Amuc_0590, ROK family protein, Akkermansia muciniphila

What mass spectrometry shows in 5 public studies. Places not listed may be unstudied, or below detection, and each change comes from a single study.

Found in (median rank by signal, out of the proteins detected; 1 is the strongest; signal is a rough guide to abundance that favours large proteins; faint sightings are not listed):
- cultured cells; no. 41 of 710 (3 studies, 25 to 81)
- feces (Mus musculus with Bacteroides caecimuris with Akkermansia muciniphila); no. 830 of 3900 (1 study)

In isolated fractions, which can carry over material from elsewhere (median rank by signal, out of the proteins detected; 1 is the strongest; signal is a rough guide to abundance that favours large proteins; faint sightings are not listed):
- cultured cells, EV-free supernatant; no. 21 of 1000 (1 study)
- cultured cells, extracellular vesicles; no. 210 of 1200 (1 study)

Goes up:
- added Akkermansia muciniphila vs Bacteroides caecimuris alone, in control mice — feces of gnotobiotic mice colonized with Bacteroides caecimuris — quantified only in wild type, +Akkermansia (n=6)
- added Akkermansia muciniphila vs Bacteroides caecimuris alone, in Hsp60-deleted mice — feces of gnotobiotic mice colonized with Bacteroides caecimuris — quantified only in Hsp60 deletion, +Akkermansia (n=6)

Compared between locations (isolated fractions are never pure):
- extracellular vesicles vs EV-free supernatant — secreted fractions of Akkermansia muciniphila culture medium — 10-fold lower (n=3)